# Metabolites identified by LC-MS/MS fragment spectra across several peach (Prunus persica) tissues

Extracts from several tissues of peach (Prunus persica) were analysed by liquid chromatography with tandem mass spectrometry, and the fragment spectra were pooled into a reference library with redundant spectra removed. Compounds were named by matching those spectra to spectral libraries. The list covers only what could be matched, so many major plant metabolites are missing.

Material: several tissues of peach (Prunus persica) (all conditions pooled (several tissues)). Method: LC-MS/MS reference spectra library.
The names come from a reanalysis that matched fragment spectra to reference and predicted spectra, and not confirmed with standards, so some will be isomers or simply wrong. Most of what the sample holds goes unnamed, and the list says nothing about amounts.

- 3,4-Dicaffeoylquinic acid
- 3-O-Feruloylquinic acid
- 3-Phenyllactic acid
- 4-Guanidinobutanoic acid
- 4-Hydroxy-3-(3-methylbut-2-enyl)benzoic acid
- 4-p-Coumaroylquinic acid
- 5'-Methylthioadenosine
- Adenine
- Choline
- Citric acid
- Cryptochlorogenic acid
- Dihydrokaempferol
- Feruloyl malate
- Glutamic acid
- Guanosine
- Loliolide
- Malic acid
- N-Acetylphenylalanine
- N-Acetyltryptophan
- Pantothenic acid
- Phenylalanine
- Phenylethanolamine
- Pinocembrin
- Quinic acid
- Sakuranetin
- Threonic acid
- Tryptophan

Hydroxycinnamoyl quinic acid esters make up a notable share of the identifications, among them 3-O-feruloylquinic, 4-p-coumaroylquinic, cryptochlorogenic and 3,4-dicaffeoylquinic acids, as is typical of Prunus fruit and leaves. The flavonoids dihydrokaempferol, pinocembrin and sakuranetin are also matched; sakuranetin is a known defence flavanone of Prunus. Organic acids such as malic, citric and quinic acid, along with common amino acids and nucleosides, fill out the primary metabolism.